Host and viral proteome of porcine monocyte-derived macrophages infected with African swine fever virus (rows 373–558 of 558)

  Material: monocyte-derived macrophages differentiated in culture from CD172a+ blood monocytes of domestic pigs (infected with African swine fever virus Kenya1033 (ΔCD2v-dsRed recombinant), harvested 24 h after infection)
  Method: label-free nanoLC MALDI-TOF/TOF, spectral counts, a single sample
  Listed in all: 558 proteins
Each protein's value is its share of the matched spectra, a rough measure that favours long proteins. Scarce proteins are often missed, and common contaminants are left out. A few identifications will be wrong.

  ENSSSCP00000040335 (ENSSSCG00000009916 acyl-CoA dehydrogenase short chain - NCBI gene 396932)  0.085%
  ENSSSCP00000042675 (ENSSSCG00000004547 pleckstrin homology domain containing O2 - NCBI gene 100154769)  0.085%
  ENSSSCP00000044318 (ENSSSCG00000004048 t-complex 1 - NCBI gene 100153485)  0.085%
  ENSSSCP00000013652 (ENSSSCG00000012842 ribosomal protein lateral stalk subunit P2 - NCBI gene 100513643)  0.085%
  ENSSSCP00000042588 (ENSSSCG00000015214 STT3 oligosaccharyltransferase complex catalytic subunit A - NCBI gene 100511525)  0.085%
  ENSSSCP00000007560 (ENSSSCG00000007097 Sec23 homolog B coat complex II component - NCBI gene 100524115)  0.085%
  ENSSSCP00000007238 (ENSSSCG00000006785 RAP1A member of RAS oncogene family - NCBI gene 100153199)  0.085%
  ENSSSCP00000008215 (ENSSSCG00000039962 heat shock protein family B (small) member 1 - NCBI gene 493184)  0.085%
  ENSSSCP00000019193 (ENSSSCG00000025966 eukaryotic translation initiation factor 4H - NCBI gene 100627717)  0.085%
  ENSSSCP00000003941 (ENSSSCG00000029954 thyroid hormone receptor associated protein 3 - NCBI gene 100627402)  0.085%
  ENSSSCP00000025295 (ENSSSCG00000030255 eukaryotic translation initiation factor 4 gamma 1 - NCBI gene 449528)  0.085%
  ENSSSCP00000012526 (ENSSSCG00000011755 neutral cholesterol ester hydrolase 1 - NCBI gene 100154209)  0.085%
  ENSSSCP00000027862 (ENSSSCG00000028542 heterogeneous nuclear ribonucleoprotein U like 2 - NCBI gene 100620658)  0.085%
  ENSSSCP00000002192 (ENSSSCG00000002006 proteasome activator subunit 1 - NCBI gene 397572)  0.085%
  ENSSSCP00000031561 (ENSSSCG00000034927 eukaryotic translation initiation factor 3 subunit C - NCBI gene 110260088)  0.085%
  ENSSSCP00000004985 (ENSSSCG00000004626 tropomodulin 3 - NCBI gene 397556)  0.085%
  ENSSSCP00000003670 (ENSSSCG00000003385 Parkinsonism associated deglycase - NCBI gene 780404)  0.085%
  ENSSSCP00000000145 (ENSSSCG00000000141 eukaryotic translation initiation factor 3 subunit D - NCBI gene 100512835)  0.085%
  OSTF1 (Osteoclast-stimulating factor 1)  0.085%
  TPM4 (Tropomyosin alpha-4 chain)  0.085%
  ENSSSCP00000042364 (ENSSSCG00000035997 ribosomal protein L10 - NCBI gene 733593)  0.085%
  ENSSSCP00000008941 (ENSSSCG00000008377 chaperonin containing TCP1 subunit 4 - NCBI gene 100521551)  0.085%
  ENSSSCP00000002737 (ENSSSCG00000002529 40S ribosomal protein S21 - NCBI gene 100518848)  0.085%
  ENSSSCP00000027120 (ENSSSCG00000024564 inner membrane mitochondrial protein - NCBI gene 100738124)  0.085%
  ENSSSCP00000002995 (ENSSSCG00000002776 ATPase H+ transporting V0 subunit d1 - NCBI gene 100525048)  0.085%
  ENSSSCP00000005416 (ENSSSCG00000005038 proteasome 26S subunit ATPase 6 - NCBI gene 100154148)  0.085%
  ENSSSCP00000055487 (ENSSSCG00000031370 ribosomal protein S14 - NCBI gene 110259542)  0.085%
  ENSSSCP00000010954 (ENSSSCG00000010274 sphingosine-1-phosphate lyase 1 - NCBI gene 100525187)  0.085%
  ENSSSCP00000010363 (ENSSSCG00000009704 high mobility group box 2 - NCBI gene 397130)  0.085%
  ENSSSCP00000017885 (ENSSSCG00000016877 nicotinamide nucleotide transhydrogenase - NCBI gene 100526144)  0.085%
  ENSSSCP00000000036 (ENSSSCG00000000034 tubulin tyrosine ligase like 12 - NCBI gene 100621422)  0.085%
  BA71V-C717R_Ke (Kenya BA71V-C717R)  0.064%
  ENSSSCP00000010300 (ENSSSCG00000009648 neurofilament medium - NCBI gene 100625407)  0.064%
  BA71V-B354L_Ke (Kenya BA71V-B354L)  0.064%
  BA71V-C475L_Ke (Kenya BA71V-C475L)  0.064%
  ENSSSCP00000027111 (ENSSSCG00000022048 receptor accessory protein 5 - NCBI gene 100516959)  0.064%
  BA71V-CP123L_Ke (Kenya BA71V-CP123L)  0.064%
  RPS12 (Small ribosomal subunit protein eS12)  0.064%
  BA71V-F317L_Ke (Kenya BA71V-F317L)  0.064%
  BA71V-G1340L_Ke (Kenya BA71V-G1340L)  0.064%
  BA71V-I226R_Ke (Kenya BA71V-I226R)  0.064%
  ENSSSCP00000004523 (ENSSSCG00000004190 syntaxin 7 - NCBI gene 100153196)  0.064%
  ENSSSCP00000006072 (ENSSSCG00000005668 SH3 domain containing GRB2 like endophilin B2 - NCBI gene 100156344)  0.064%
  BA71V-F165R_Ke (Kenya BA71V-F165R)  0.064%
  ENSSSCP00000005172 (ENSSSCG00000004803 actin alpha cardiac muscle 1 - NCBI gene 100152267)  0.064%
  ENSSSCP00000020252 (ENSSSCG00000030421 GDP dissociation inhibitor 1 - NCBI gene 100623607)  0.064%
  ENSSSCP00000004075 (ENSSSCG00000003771 far upstream element binding protein 1 - NCBI gene 100525995)  0.064%
  CSTB (Cystatin-B)  0.064%
  ENSSSCP00000007389 (ENSSSCG00000006930 SH3 domain containing GRB2 like endophilin B1 - NCBI gene 100316852)  0.064%
  ENSSSCP00000014590 (ENSSSCG00000013720 mannosidase alpha class 2B member 1 - NCBI gene 100518647)  0.064%
  ENSSSCP00000002240 (ENSSSCG00000002050 defender against cell death 1 - NCBI gene 396984)  0.064%
  ENSSSCP00000002196 (ENSSSCG00000002009 phosphoenolpyruvate carboxykinase 2 mitochondrial - NCBI gene 403165)  0.064%
  ENSSSCP00000022034 (ENSSSCG00000020666 EH domain containing 4 - NCBI gene 100738234)  0.064%
  ENSSSCP00000007654 (ENSSSCG00000007188 FKBP prolyl isomerase 1A - NCBI gene 654323)  0.064%
  ENSSSCP00000000098 (ENSSSCG00000000094 Sad1 and UNC84 domain containing 2 - NCBI gene 100521622)  0.064%
  ENSSSCP00000032096 (ENSSSCG00000035686 citrate synthase - NCBI gene 397519)  0.064%
  ENSSSCP00000003471 (ENSSSCG00000003199 adaptor related protein complex 2 subunit alpha 1 - NCBI gene 100520250)  0.064%
  ENSSSCP00000011995 (ENSSSCG00000011250 acetyl-CoA acyltransferase 1 - NCBI gene 100515577)  0.064%
  ENSSSCP00000026564 (ENSSSCG00000024126 chaperonin containing TCP1 subunit 5 - NCBI gene 100627652)  0.064%
  ENSSSCP00000032857 (ENSSSCG00000033655 tubulin beta-2A chain - NCBI gene 100624785)  0.064%
  BA71V-P1192R_Ke (Kenya BA71V-P1192R)  0.064%
  ENSSSCP00000010914 (ENSSSCG00000010238 heterogeneous nuclear ribonucleoprotein H3 - NCBI gene 100155513)  0.064%
  ENSSSCP00000000559 (ENSSSCG00000000529 dynamin 1 like - NCBI gene 100624497)  0.064%
  ENSSSCP00000053823 (ENSSSCG00000023304 serine/arginine repetitive matrix 2 - NCBI gene 100511011)  0.064%
  ENSSSCP00000032171 (ENSSSCG00000035080 ribosomal protein L23a - NCBI gene 100514795)  0.064%
  ENSSSCP00000032863 (ENSSSCG00000028228 exportin 1 - NCBI gene 397330)  0.064%
  ENSSSCP00000036820 (ENSSSCG00000033169 ribosomal protein S15 - NCBI gene 397607)  0.064%
  ENSSSCP00000040882 (ENSSSCG00000040003 UDP-N-acetylglucosamine pyrophosphorylase 1 like 1 - NCBI gene 110258063)  0.064%
  ENSSSCP00000040992 (ENSSSCG00000009268 crystallin lambda 1 - NCBI gene 396914)  0.064%
  ENSSSCP00000044039 (ENSSSCG00000033019 ribosomal protein L12 - NCBI gene 414416)  0.064%
  ENSSSCP00000045513 (ENSSSCG00000032472 solute carrier family 25 member 11 - NCBI gene 397390)  0.064%
  ENSSSCP00000048658 (ENSSSCG00000013883 collagen beta(1-O)galactosyltransferase 1 - NCBI gene 100517457)  0.064%
  ENSSSCP00000056662 (ENSSSCG00000037077 serine hydroxymethyltransferase 2 - NCBI gene 100626911)  0.064%
  ENSSSCP00000031130 (ENSSSCG00000016075 splicing factor 3b subunit 1 - NCBI gene 100157887)  0.064%
  ENSSSCP00000058493 (ENSSSCG00000040470 ribosomal protein S20 - NCBI gene 414395)  0.064%
  p285L_Ke (Kenya p285L)  0.064%
  ENSSSCP00000003820 (ENSSSCG00000003520 cell division cycle 42 - NCBI gene 780428)  0.064%
  ENSSSCP00000032195.SP (ENSSSCG00000035684 transmembrane p24 trafficking protein 10 - NCBI gene 100158015)  0.064%
  BA71V-K421R_Ke (Kenya BA71V-K421R)  0.064%
  ENSSSCP00000025838 (ENSSSCG00000030217 collagen beta(1-O)galactosyltransferase 2 - NCBI gene 100624924)  0.064%
  ENSSSCP00000033315 (ENSSSCG00000015559 neutrophil cytosolic factor 2 - NCBI gene 100142665)  0.064%
  ENSSSCP00000036228 (ENSSSCG00000009974 EWS RNA binding protein 1 - NCBI gene 100156911)  0.064%
  ENSSSCP00000031421 (ENSSSCG00000038954 perilipin 3 - NCBI gene 595103)  0.064%
  ENSSSCP00000026815 (ENSSSCG00000021355 superoxide dismutase 1 - NCBI gene 397036)  0.064%
  ENSSSCP00000002974 (ENSSSCG00000033944 cytochrome b5 type B (outer mitochondrial membrane) - NCBI gene 100286856)  0.064%
  ENSSSCP00000012379 (ENSSSCG00000011616 coatomer protein complex subunit gamma 1 - NCBI gene 100516936)  0.064%
  ENSSSCP00000005924 (ENSSSCG00000005528 NADH:ubiquinone oxidoreductase subunit A8 - NCBI gene 100154443)  0.064%
  ENSSSCP00000008030 (ENSSSCG00000007522 cathepsin Z - NCBI gene 100141405)  0.064%
  ENSSSCP00000007652 (ENSSSCG00000007187 NSFL1 cofactor - NCBI gene 100513186)  0.064%
  ENSSSCP00000008247 (ENSSSCG00000007721 general transcription factor IIi - NCBI gene 100513345)  0.064%
  ENSSSCP00000009351 (ENSSSCG00000008773 phosphoglucomutase 2 - NCBI gene 100522261)  0.064%
  ENSSSCP00000009590 (ENSSSCG00000008986 septin 11 - NCBI gene 100523501)  0.064%
  ENSSSCP00000009601 (ENSSSCG00000008997 fibrinogen beta chain - NCBI gene 100514354)  0.064%
  ENSSSCP00000010155 (ENSSSCG00000009509 importin 5 - NCBI gene 100152933)  0.064%
  ENSSSCP00000012569 (ENSSSCG00000011798 DnaJ heat shock protein family (Hsp40) member B11 - NCBI gene 100152894)  0.064%
  ENSSSCP00000022959 (ENSSSCG00000030632 ubiquitin conjugating enzyme E2 V1 - NCBI gene 100512077)  0.064%
  ENSSSCP00000013743 (ENSSSCG00000012926 pyruvate carboxylase - NCBI gene 397630)  0.064%
  ENSSSCP00000013882 (ENSSSCG00000013054 atlastin GTPase 3 - NCBI gene 100512265)  0.064%
  ENSSSCP00000016917 (ENSSSCG00000015963 Obg like ATPase 1 - NCBI gene 100155803)  0.064%
  ENSSSCP00000018942 (ENSSSCG00000017882 MYB binding protein 1a - NCBI gene 100520635)  0.064%
  ENSSSCP00000020264 (ENSSSCG00000024316 cytochrome c oxidase subunit 5A mitochondrial - NCBI gene 100156967)  0.064%
  ENSSSCP00000020660 (ENSSSCG00000025881 pyruvate dehydrogenase E1 beta subunit - NCBI gene 100516042)  0.064%
  ENSSSCP00000020809 (ENSSSCG00000020964 vesicle-trafficking protein SEC22b - NCBI gene 100157002)  0.064%
  ENSSSCP00000020951 (ENSSSCG00000028879 procollagen-lysine 2-oxoglutarate 5-dioxygenase 3 - NCBI gene 100624420)  0.064%
  ENSSSCP00000006464 (ENSSSCG00000006054 ATPase H+ transporting V1 subunit C1 - NCBI gene 100154942)  0.064%
  ENSSSCP00000032629 (ENSSSCG00000008316 N-acetylglucosamine kinase - NCBI gene 100523729)  0.064%
  ENSSSCP00000010537 (ENSSSCG00000009872 phospholipase B domain containing 2 - NCBI gene 100156824)  0.064%
  ENSSSCP00000010805 (ENSSSCG00000010132 catechol-O-methyltransferase - NCBI gene 100155530)  0.064%
  ENSSSCP00000003432 (ENSSSCG00000003165 ribosomal protein S11 - NCBI gene 100513660)  0.064%
  ENSSSCP00000034316 (ENSSSCG00000035914 proteasome subunit beta 2 - NCBI gene 100622444)  0.064%
  ENSSSCP00000037314 (ENSSSCG00000032985 glutamic-oxaloacetic transaminase 2 - NCBI gene 396968)  0.064%
  ENSSSCP00000002634 (ENSSSCG00000002433 proteasome 26S subunit ATPase 1 - NCBI gene 100155274)  0.064%
  ENSSSCP00000047292 (ENSSSCG00000032028 eukaryotic translation initiation factor 4B - HGNC:3285)  0.064%
  ENSSSCP00000048730 (ENSSSCG00000037777 emerin - NCBI gene 110257853)  0.064%
  ENSSSCP00000050795 (ENSSSCG00000036998 of 2 Hsap:heterogeneous nuclear ribonucleoprotein L - HGNC:5045)  0.064%
  ENSSSCP00000055997 (ENSSSCG00000036924 proteasome subunit alpha 4 - NCBI gene 397058)  0.064%
  ENSSSCP00000059535 (ENSSSCG00000001543 ribosomal protein L10a - NCBI gene 100037993)  0.064%
  ENSSSCP00000001145 (ENSSSCG00000001075 DEK proto-oncogene - NCBI gene 100156871)  0.064%
  ENSSSCP00000000165 (ENSSSCG00000000158 RNA 2' 3'-cyclic phosphate and 5'-OH ligase - NCBI gene 733658)  0.064%
  ENSSSCP00000051211 (ENSSSCG00000038008 RNA binding motif protein 14 - NCBI gene 100625905)  0.064%
  ENSSSCP00000008332 (ENSSSCG00000007803 Tu translation elongation factor mitochondrial - NCBI gene 100516488)  0.064%
  ENSSSCP00000010705 (ENSSSCG00000010035 tyrosine 3-monooxygenase/tryptophan 5-monooxygenase activation protein eta - NCBI gene 100155504)  0.064%
  ENSSSCP00000005765 (ENSSSCG00000005373 acidic nuclear phosphoprotein 32 family member B - NCBI gene 100152263)  0.064%
  ENSSSCP00000027401 (ENSSSCG00000020817 ribosomal protein S16 - NCBI gene 414397)  0.064%
  ENSSSCP00000009207 (ENSSSCG00000008638 tyrosine 3-monooxygenase/tryptophan 5-monooxygenase activation protein theta - NCBI gene 100048964)  0.064%
  ENSSSCP00000029637 (ENSSSCG00000012327 hydroxysteroid 17-beta dehydrogenase 10 - NCBI gene 100524293)  0.064%
  ENSSSCP00000027325 (ENSSSCG00000035007 ribosomal protein L17 - NCBI gene 100625001)  0.064%
  ENSSSCP00000000040 (ENSSSCG00000000038 NADH-cytochrome b5 reductase 3-like - NCBI gene 100524254)  0.064%
  ENSSSCP00000016354 (ENSSSCG00000015424 proteasome 26S subunit ATPase 2 - NCBI gene 100514865)  0.064%
  ENSSSCP00000010980 (ENSSSCG00000010299 annexin A7 - NCBI gene 100156638)  0.064%
  ENSSSCP00000006644 (ENSSSCG00000006232 RAB2A member RAS oncogene family - NCBI gene 100151822)  0.064%
  ENSSSCP00000012628 (ENSSSCG00000040273 ribosomal protein L35a - NCBI gene 100514796)  0.064%
  ENSSSCP00000013250 (ENSSSCG00000012452 SH3 domain binding glutamate rich protein like - NCBI gene 100520772)  0.064%
  ENSSSCP00000002068 (ENSSSCG00000001892 secretory carrier membrane protein 2 - NCBI gene 100154517)  0.064%
  ENSSSCP00000008677 (ENSSSCG00000008127 small nuclear ribonucleoprotein U5 subunit 200 - NCBI gene 100739577)  0.064%
  ENSSSCP00000015258 (ENSSSCG00000014343 matrin 3 - NCBI gene 100521716)  0.064%
  ENSSSCP00000007023 (ENSSSCG00000006588 S100 calcium binding protein A9 - NCBI gene 100127489)  0.064%
  ENSSSCP00000024705 (ENSSSCG00000021944 Rac family small GTPase 2 - NCBI gene 100621675)  0.064%
  ENSSSCP00000017086 (ENSSSCG00000016127 NADH:ubiquinone oxidoreductase core subunit S1 - NCBI gene 100516402)  0.064%
  EEF1B (Elongation factor 1-beta)  0.064%
  ENSSSCP00000006676 (ENSSSCG00000006263 ATPase H+ transporting V1 subunit H - NCBI gene 397472)  0.064%
  ENSSSCP00000017566 (ENSSSCG00000016581 calumenin - NCBI gene 397301)  0.064%
  ENSSSCP00000006482 (ENSSSCG00000006070 COX6C protein - NCBI gene 100037989)  0.064%
  ENSSSCP00000005449 (ENSSSCG00000005072 proteasome subunit alpha 3 - NCBI gene 100154408)  0.064%
  ENSSSCP00000007417 (ENSSSCG00000006955 gasdermin D - NCBI gene 100515607)  0.064%
  ENSSSCP00000026903 (ENSSSCG00000022790 sorting nexin 2 - NCBI gene 100626970)  0.064%
  ENSSSCP00000026414 (ENSSSCG00000024655 prohibitin 2 - NCBI gene 100627467)  0.064%
  ENSSSCP00000025588 (ENSSSCG00000024752 aldehyde dehydrogenase 4 family member A1 - NCBI gene 100820830)  0.064%
  ENSSSCP00000014605 (ENSSSCG00000013736 peroxiredoxin 2 - NCBI gene 100512521)  0.064%
  RPL27 (Large ribosomal subunit protein eL27)  0.064%
  PPP2CA (Serine/threonine-protein phosphatase 2A catalytic subunit alpha isoform)  0.064%
  ENSSSCP00000018094 (ENSSSCG00000035676 G3BP stress granule assembly factor 1 - NCBI gene 100513766)  0.064%
  ENSSSCP00000003805 (ENSSSCG00000003505 dolichyl-diphosphooligosaccharide--protein glycosyltransferase non-catalytic subunit - NCBI gene 397385)  0.064%
  ENSSSCP00000002938 (ENSSSCG00000002723 alanyl-tRNA synthetase - NCBI gene 100525399)  0.064%
  ENSSSCP00000014919 (ENSSSCG00000014031 heterogeneous nuclear ribonucleoprotein A/B - NCBI gene 100127170)  0.064%
  ENSSSCP00000014769 (ENSSSCG00000013889 ribosomal protein L18a - NCBI gene 100520891)  0.064%
  ENSSSCP00000014484 (ENSSSCG00000013630 dynamin 2 - NCBI gene 100622538)  0.064%
  ENSSSCP00000028450 (ENSSSCG00000012229 NADPH oxidase heavy chain subunit - NCBI gene 397108)  0.064%
  ENSSSCP00000010939 (ENSSSCG00000010261 pyrophosphatase (inorganic) 1 - NCBI gene 100155201)  0.064%
  ENSSSCP00000014453 (ENSSSCG00000013600 RAB11B member RAS oncogene family - NCBI gene 100513782)  0.064%
  ENSSSCP00000013880 (ENSSSCG00000013052 reticulon 3 - NCBI gene 100512087)  0.064%
  ENSSSCP00000008374 (ENSSSCG00000007845 cytochrome b-c1 complex subunit 2 mitochondrial - NCBI gene 100524613)  0.064%
  ENSSSCP00000012857 (ENSSSCG00000012076 Interferon-induced GTP-binding protein Mx2 - UP A7VK00)  0.064%
  ENSSSCP00000018556 (ENSSSCG00000017509 ribosomal protein L19 - NCBI gene 396989)  0.064%
  ENSSSCP00000003088 (ENSSSCG00000002868 peptidase D - NCBI gene 100511084)  0.064%
  ENSSSCP00000013894 (ENSSSCG00000013064 eukaryotic translation elongation factor 1 gamma - NCBI gene 397022)  0.064%
  ENSSSCP00000036353 (ENSSSCG00000035195 histamine N-methyltransferase - NCBI gene 100624677)  0.064%
  ENSSSCP00000024328 (ENSSSCG00000022300 methionine adenosyltransferase 2A - NCBI gene 100312974)  0.064%
  ENSSSCP00000051264 (ENSSSCG00000039235 proteasome 26S subunit ATPase 4 - NCBI gene 110260986)  0.064%
  ENSSSCP00000004385 (ENSSSCG00000004058 ezrin - NCBI gene 100152815)  0.064%
  ENSSSCP00000029639 (ENSSSCG00000000361 CD63 molecule - NCBI gene 100155929)  0.064%
  ENSSSCP00000011535 (ENSSSCG00000010821 glutamyl-prolyl-tRNA synthetase - NCBI gene 449526)  0.064%
  ENSSSCP00000009757 (ENSSSCG00000009150 hydroxyacyl-CoA dehydrogenase - NCBI gene 397604)  0.064%
  ENSSSCP00000008933 (ENSSSCG00000025751 malate dehydrogenase 1 - NCBI gene 396894)  0.064%
  ENSSSCP00000008794 (ENSSSCG00000008237 retinol saturase - NCBI gene 100519138)  0.064%
  RAP2A (Ras-related protein Rap-2a)  0.064%
  ENSSSCP00000050879 (ENSSSCG00000005453 thioredoxin - NCBI gene 397581)  0.064%
  ENSSSCP00000036991.SP (ENSSSCG00000007754 integrin subunit alpha D - NCBI gene 100626336)  0.064%
  ENSSSCP00000045312 (ENSSSCG00000005514 RAB14 member RAS oncogene family - NCBI gene 595112)  0.064%
  ENSSSCP00000040850 (ENSSSCG00000038086 enoyl-CoA hydratase short chain 1 - NCBI gene 100156927)  0.064%
  ENSSSCP00000050484 (ENSSSCG00000036639 stomatin - NCBI gene 100627513)  0.064%
  ENSSSCP00000018672 (ENSSSCG00000017617 serine carboxypeptidase 1 - NCBI gene 100526072)  0.064%
  ENSSSCP00000036806 (ENSSSCG00000037772 ATP synthase peripheral stalk-membrane subunit b - NCBI gene 100154817)  0.064%
  ENSSSCP00000012018 (ENSSSCG00000011272 ribosomal protein L14 - NCBI gene 100037994)  0.064%
  ENSSSCP00000031592 (ENSSSCG00000036317 vasodilator stimulated phosphoprotein - NCBI gene 110261011)  0.064%
  MGF_110-4L_Ke.SP (Kenya MGF_110-4L_Ke.SP)  0.064%